BT_1551 Peptidase M1A and M12B, Bacteroides thetaiotaomicron [Q8A7H3]

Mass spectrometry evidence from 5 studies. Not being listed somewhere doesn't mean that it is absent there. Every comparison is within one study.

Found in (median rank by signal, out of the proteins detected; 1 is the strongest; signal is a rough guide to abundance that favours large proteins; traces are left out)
• cultured cells (Bacteroides thetaiotaomicron with Agathobacter rectalis); no. 720 of 2000 (1 study)
• cultured cells; no. 820 of 1900 (4 studies, 640 to 960)

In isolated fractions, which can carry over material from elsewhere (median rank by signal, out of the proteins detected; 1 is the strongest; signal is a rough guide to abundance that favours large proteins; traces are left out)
• cultured cells, membranes; no. 230 of 3200 (1 study)

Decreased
• rokA (glucokinase) deletion vs wild type [whole cells of Bacteroides thetaiotaomicron VPI-5482]: 2.6× (n=5)
• rokA deletion in ppGpp0 background vs ppGpp0 alone [whole cells of Bacteroides thetaiotaomicron VPI-5482]: 2.2× (n=6)